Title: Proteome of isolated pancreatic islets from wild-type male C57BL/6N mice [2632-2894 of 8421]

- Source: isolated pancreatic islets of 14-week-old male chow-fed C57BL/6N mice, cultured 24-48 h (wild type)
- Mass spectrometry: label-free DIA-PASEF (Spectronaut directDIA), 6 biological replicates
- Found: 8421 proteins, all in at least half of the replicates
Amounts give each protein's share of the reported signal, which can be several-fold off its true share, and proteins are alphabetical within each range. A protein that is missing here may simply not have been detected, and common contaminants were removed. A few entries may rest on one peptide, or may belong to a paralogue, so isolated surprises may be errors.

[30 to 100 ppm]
- Abhd12 [Q99LR1]
- Acad11 [Q80XL6]
- Acyp2 [P56375]
- Afg1l [Q3V384]
- Ago2 [Q8CJG0]
- Akr1e2 [Q9DCT1]
- Alg8 [Q6P8H8]
- Amfr [Q9R049]
- Ang [P21570]
- Ap3b1 [Q9Z1T1]
- Ap4s1 [Q9WVL1]
- Apoe [P08226]
- Appl2 [Q8K3G9]
- Arfip2 [Q8K221]
- Arid1b [E9Q4N7]
- Arl8a [Q8VEH3]
- Ascc2 [Q91WR3]
- Atp2b2 [Q9R0K7]
- Bcas2 [Q9D287]
- Bccip [Q9CWI3]
- Bckdhb [Q6P3A8]
- C1galt1c1 [Q9JMG2]
- Capns1 [O88456]
- Cast [P51125]
- Cbx1 [P83917]
- Cc2d1b [Q8BRN9]
- Cdc42se2 [Q8BGH7]
- Cel [Q64285]
- Cep135 [Q6P5D4]
- Cers2 [Q924Z4]
- Chkb [O55229]
- Chmp1a [Q921W0]
- Chmp5 [Q9D7S9]
- Clasp2 [Q8BRT1]
- Clic5 [Q8BXK9]
- Cluh [Q5SW19]
- Cnpy4 [Q8BQ47]
- Cnrip1 [Q5M8N0]
- Cog8 [Q9JJA2]
- Col1a2 [Q01149]
- Col3a1 [P08121]
- Coq6 [Q8R1S0]
- Cox20 [Q9D7J4]
- Cox7a2l [Q61387]
- Cpsf2 [O35218]
- Cpsf4 [Q8BQZ5]
- Crnkl1 [P63154]
- Ctps1 [P70698]
- Cul9 [Q80TT8]
- Cwc27 [Q3TKY6]
- Cyb561d2 [Q9WUE3]
- Cyhr1 [Q9QXA1]
- Dctn6 [Q9WUB4]
- Ddx39a [Q8VDW0]
- Derl1 [Q99J56]
- Derl2 [Q8BNI4]
- Dglucy [Q8BH86]
- Dhfr [P00375]
- Dhrs1 [Q99L04]
- Dhrs7b [Q99J47]
- Dhx30 [Q99PU8]
- Dnajb2 [Q9QYI5]
- Dnajc7 [Q9QYI3]
- Dnal1 [Q05A62]
- Drap1 [Q9D6N5]
- Dtd2 [Q8BHA3]
- Dtna [Q9D2N4]
- Dtx3l [Q3UIR3]
- Ears2 [Q9CXJ1]
- Edem3 [Q2HXL6]
- Ei24 [Q61070]
- Eif6 [O55135]
- Elapor2 [Q3UZV7]
- Eloa [Q8CB77]
- Emc7 [Q9EP72]
- Emc8 [O70378]
- Ensa [P60840]
- Epb41 [P48193]
- Eps8 [Q08509]
- Exog [Q8C163]
- F10 [O88947]
- Fabp3 [P11404]
- Fam174a [Q9D3L0]
- Fam177a1 [Q8BR63]
- Fbp1 [Q9QXD6]
- Fdx1 [P46656]
- Fermt2 [Q8CIB5]
- Gadd45gip1 [Q9CR59]
- Ganc [Q8BVW0]
- Gapvd1 [Q6PAR5]
- Gatd1 [Q8BFQ8]
- Gclc [P97494]
- Get4 [Q9D1H7]
- Gga2 [Q6P5E6]
- Ggh [Q9Z0L8]
- Golph3l [Q8R088]
- Gsk3a [Q2NL51]
- Gtpbp1 [O08582]
- H6pd [Q8CFX1]
- Heatr5b [Q8C547]
- Hexim1 [Q8R409]
- Hlcs [Q920N2]
- Iba57 [Q8CAK1]
- Ift81 [O35594]
- Impact [O55091]
- Inpp1 [P49442]
- Ints1 [Q6P4S8]
- Ints3 [Q7TPD0]
- Irf2bp2 [E9Q1P8]
- Iscu [Q9D7P6]
- Isoc2b [Q9DCC7]
- Jtb [O88824]
- Khk [P97328]
- Kiaa2013 [Q91X21]
- Kyat3 [Q71RI9]
- Lamc1 [P02468]
- Lamtor2 [Q9JHS3]
- Lancl1 [O89112]
- Lclat1 [Q3UN02]
- Lgals3 [P16110]
- Lgi1 [Q9JIA1]
- Lin28b [Q45KJ6]
- Lsm14b [Q8CGC4]
- Lsr [Q99KG5]
- Luc7l [Q9CYI4]
- Mbd5 [B1AYB6]
- Mcf2l [Q64096]
- Mfap1a/Mfap1b [C0HKD8]
- Micu3 [Q9CTY5]
- Mms19 [Q9D071]
- Mob2 [Q8VI63]
- Mrpl15 [Q9CPR5]
- Mrpl22 [Q8BU88]
- Mrpl24 [Q9CQ06]
- Mrpl4 [Q9DCU6]
- Msantd4 [Q91YU3]
- Mtmr9 [Q9Z2D0]
- Mtnd1 [P03888]
- Nbea [Q9EPN1]
- Ncbp2 [Q9CQ49]
- Nck2 [O55033]
- Ndufaf3 [Q9JKL4]
- Nelfa [Q8BG30]
- Nelfcd [Q922L6]
- Nme3 [Q9WV85]
- Npdc1 [Q64322]
- Nr3c1 [P06537]
- Nt5c3b [Q3UFY7]
- Nup210 [Q9QY81]
- Nup85 [Q8R480]
- Oga [Q9EQQ9]
- Osbpl2 [Q8BX94]
- Otud6b [Q8K2H2]
- Otulin [Q3UCV8]
- Pafah1b3 [Q61205]
- Pals2 [Q9JLB0]
- Papss1 [Q60967]
- Pcdhga4 [Q91XY4]
- Pcid2 [Q8BFV2]
- Pde4dip [Q80YT7]
- Pfkm [P47857]
- Pgpep1 [Q9ESW8]
- Phykpl [Q8R1K4]
- Pi4k2a [Q2TBE6]
- Picalm [Q7M6Y3]
- Pkn1 [P70268]
- Plod3 [Q9R0E1]
- Ppif [Q99KR7]
- Ppm1h [Q3UYC0]
- Ppme1 [Q8BVQ5]
- Ppp1r12c [Q3UMT1]
- Ppp1r9b [Q6R891]
- Ppp2ca [P63330]
- Ppp4r2 [Q0VGB7]
- Prepl [Q8C167]
- Prkaca [P05132]
- Prkca [P20444]
- Prorsd1 [Q9D820]
- Prpf3 [Q922U1]
- Prpf38a [Q4FK66]
- Prss53 [Q571E5]
- Qrsl1 [Q9CZN8]
- Rab3ip [Q68EF0]
- Rabif [Q91X96]
- Ralbp1 [Q62172]
- Rap1gap [A2ALS5]
- Rbm10 [Q99KG3]
- Retreg3 [Q9CQV4]
- Rnaset2a/Rnaset2b [C0HKG5]
- Rock1 [P70335]
- Rtn4ip1 [Q924D0]
- S100a6 [P14069]
- Samhd1 [Q60710]
- Sap18 [O55128]
- Sart1 [Q9Z315]
- Scamp2 [Q9ERN0]
- Scap [Q6GQT6]
- Serping1 [P97290]
- Sf1 [Q64213]
- Sfrp5 [Q9WU66]
- Sh3glb2 [Q8R3V5]
- Shtn1 [Q8K2Q9]
- Sik3 [Q6P4S6]
- Slc25a25 [A2ASZ8]
- Slc29a1 [Q9JIM1]
- Slc30a7 [Q9JKN1]
- Slk [O54988]
- Slmap [Q3URD3]
- Smpdl3a [P70158]
- Sntb2 [Q61235]
- Sort1 [Q6PHU5]
- Spart [Q8R1X6]
- Stat5b [P42232]
- Stk32a [Q8BGW6]
- Stx18 [Q8VDS8]
- Stx4 [P70452]
- Stxbp5 [Q8K400]
- Svip [Q3UZP4]
- Syn2 [Q64332]
- Synj2 [Q9D2G5]
- Sypl1 [O09117]
- Tbc1d24 [Q3UUG6]
- Tbl1x [Q9QXE7]
- Tcerg1 [Q8CGF7]
- Tf [Q921I1]
- Thsd1 [Q9JM61]
- Thyn1 [Q91YJ3]
- Timp2 [P25785]
- Tkfc [Q8VC30]
- Tmem160 [Q9D938]
- Tmem184c [Q3TPR7]
- Tmem19 [Q91W52]
- Tmem222 [Q8BVA2]
- Tmem231 [Q3U284]
- Tmub1 [Q9JMG3]
- Tnr [Q8BYI9]
- Top2b [Q64511]
- Trnt1 [Q8K1J6]
- Ttn [A2ASS6]
- Tusc2 [Q9WVF8]
- Ube2h [P62257]
- Ube3a [O08759]
- Ube3c [Q80U95]
- Ubl4a [P21126]
- Uck2 [Q99PM9]
- Uqcc2 [Q9CQY6]
- Urod [P70697]
- Usp10 [P52479]
- Usp15 [Q8R5H1]
- Usp39 [Q3TIX9]
- Vcpip1 [Q8CDG3]
- Vipas39 [Q8BGQ1]
- Vmp1 [Q99KU0]
- Vps11 [Q91W86]
- Vps26c [O35075]
- Vps36 [Q91XD6]
- Vps52 [Q8C754]
- Washc5 [Q8C2E7]
- Wdr6 [Q99ME2]
- Yif1b [Q9CX30]
- Yipf6 [Q8BR70]
- Zc3hav1 [Q3UPF5]
- Zcchc17 [Q9ESX4]